## XP_020924672.1 (sarcolemmal membrane-associated protein isoform X1) in Sus scrofa

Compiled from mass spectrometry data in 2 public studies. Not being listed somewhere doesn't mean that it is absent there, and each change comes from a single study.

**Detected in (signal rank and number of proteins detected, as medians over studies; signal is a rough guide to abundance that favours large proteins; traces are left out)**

- skeletal muscle (thigh)	no. 560 of 1700 (1 study)
- skeletal muscle (upper arm)	no. 560 of 1600 (1 study)
- muscle satellite cells	no. 1500 of 2700 (1 study)

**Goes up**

- differentiated vs proliferating, DMD, in satellite cells isolated from skeletal muscle of 3-day-old pigs and expanded in culture: 4x (n=4)